# DASH complex subunit SPC34 (SPC34), Saccharomyces cerevisiae [P36131]

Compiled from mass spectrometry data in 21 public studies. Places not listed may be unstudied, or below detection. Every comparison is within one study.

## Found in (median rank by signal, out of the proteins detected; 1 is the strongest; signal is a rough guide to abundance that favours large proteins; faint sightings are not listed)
cultured cells — #2300 of 3900 (18 studies, middle half 2000 to 2700)

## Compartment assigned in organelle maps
nucleus — yeast cells

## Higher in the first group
Saccharomyces cerevisiae chemostat cultures at dilution rate 0.2 per hour; nitrogen limitation (C/N 50) vs carbon limitation: 1.4× (n=2)

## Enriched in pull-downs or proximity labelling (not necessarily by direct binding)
anti-FLAG pull-downs of Sgo1-6His-3FLAG from benomyl-arrested Saccharomyces cerevisiae cells vs anti-FLAG pull-downs of untagged Sgo1 from benomyl-arrested Saccharomyces cerevisiae cells; Sgo1-FLAG pull-down vs untagged control: 2.7× (n=5)